Title: Pak6 (Serine/threonine-protein kinase PAK 6), Mus musculus

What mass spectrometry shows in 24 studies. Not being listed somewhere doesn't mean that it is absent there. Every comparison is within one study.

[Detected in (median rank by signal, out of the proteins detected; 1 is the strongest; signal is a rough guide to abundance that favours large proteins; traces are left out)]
• cortical neurons: #3000 of 6500 (4 studies, 350 to 4700)
• primary neurons: #3600 of 9200 (1 study)
• brain: #3800 of 8600 (4 studies, 2500 to 5900)
• hippocampal neurons: #3900 of 8000 (1 study)
• striatum: #4500 of 8800 (1 study)
• cerebral cortex: #4300 of 7500 (2 studies, 3400 to 5300)
• hippocampus: #4500 of 7700 (3 studies, 260 to 5400)
• prefrontal cortex: #4400 of 6400 (1 study)
• kidney: #6800 of 11000 (1 study)
• liver: #7200 of 11000 (1 study)

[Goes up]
• FOXK1 overexpression vs empty vector, both activated with CD3/CD28 for 48 h [primary CD4+ T cells from mice transduced with a Foxk1 vector vs primary CD4+ T cells from mice transduced with an empty vector]: 3.1x (n=4)
• P0 vs E17 [neocortex lysate of CD-1 mice]: 2.9x (n=3)

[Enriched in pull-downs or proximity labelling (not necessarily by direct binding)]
• anti-α5 IP vs anti-Gria2/3 control IP [immunoprecipitates from mouse hippocampus extract]: 3.6x (n=4)
• anti-α5 IP vs anti-Gria2/3 control IP [immunoprecipitates from mouse olfactory bulb extract]: 4.7x (n=4)

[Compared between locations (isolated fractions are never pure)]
• kidney vs brain [Mus musculus]: 1.9x lower (n=2)
• liver vs brain [Mus musculus]: 2.3x lower (n=2)

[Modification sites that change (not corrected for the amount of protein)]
• S165 phosphorylation (Q3ULB5): high KCl (56 mM, 5 min) vs low KCl (5.6 mM, 5 min) [cultured hippocampal neurons from mouse embryos (DIV21)]: 1.7x lower (n=4)
• S256 phosphorylation (Q3ULB5): TrkC D240A;D242A knock-in vs wild type [cortex of 4-6 week-old mice]: 1.5x higher (n=4)
• S256 phosphorylation (Q3ULB5): pilocarpine-induced status epilepticus vs mock treatment, both 4 h after, diazepam given to both [hippocampus of adult male C57BL/6N mice]: 1.3x lower (n=4)
• S328 phosphorylation (Q3ULB5): high KCl (56 mM, 5 min) vs low KCl (5.6 mM, 5 min) [cultured hippocampal neurons from mouse embryos (DIV21)]: 1.5x lower (n=4)
• S363 phosphorylation (Q3ULB5): JAK2 V617F vs wild-type JAK2, both untreated [mouse Ba/F3 pro-B cells expressing JAK2]: 2.6x lower (n=4)
• S363 phosphorylation (Q3ULB5): EPO vs untreated, wild-type JAK2 [mouse Ba/F3 pro-B cells expressing JAK2]: 2.5x lower (n=4)
• S363 phosphorylation (Q3ULB5): ruxolitinib and EPO vs EPO alone, wild-type JAK2 [mouse Ba/F3 pro-B cells expressing JAK2]: 1.7x higher (n=4)